**ADH2 (Alcohol dehydrogenase 2), Zea mays**

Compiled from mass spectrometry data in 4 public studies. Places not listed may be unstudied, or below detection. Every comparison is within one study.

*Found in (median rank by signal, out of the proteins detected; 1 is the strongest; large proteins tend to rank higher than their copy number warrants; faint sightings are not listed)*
- root (Zea mays with Herbaspirillum seropedicae) — #180 of 1000 (1 study)
- callus — #240 of 1400 (1 study)
- root — #480 of 3100 (2 studies, 260 to 700)
- embryo — #910 of 1700 (1 study)

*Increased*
- callus induced in culture from immature zygotic embryos of maize Tuxpeño VS-535 vs immature zygotic embryos of maize Tuxpeño VS-535 | callus induced from immature embryo (one month) vs immature embryo | 4.8× (n=3)
- mature zygotic embryos of maize Tuxpeño VS-535 vs immature zygotic embryos of maize Tuxpeño VS-535 | mature embryo vs immature embryo | 2.7× (n=3)